## TG 44:4

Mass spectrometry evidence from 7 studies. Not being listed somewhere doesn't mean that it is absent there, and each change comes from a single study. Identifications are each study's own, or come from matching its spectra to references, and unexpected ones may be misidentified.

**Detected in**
subcutaneous adipose tissue (Homo sapiens)	1 study
visceral adipose tissue (Homo sapiens)	1 study
hepatocytes (Homo sapiens)	1 study
blood plasma (Homo sapiens)	1 study
aortic valve (Homo sapiens)	1 study
ear skin (Mus musculus)	1 study
inguinal adipose tissue (Mus musculus)	1 study
perigonadal adipose tissue (Mus musculus)	1 study
blood serum (Rattus norvegicus)	1 study

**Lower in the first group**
serum of adult male and female Sprague-Dawley rats | repeated closed-head impacts vs sham, 4 h after | 3.5-fold (n=11)
ear skin of mice at 10 weeks of age | Spade vs wild type at 10 weeks | 3.9-fold (n=3)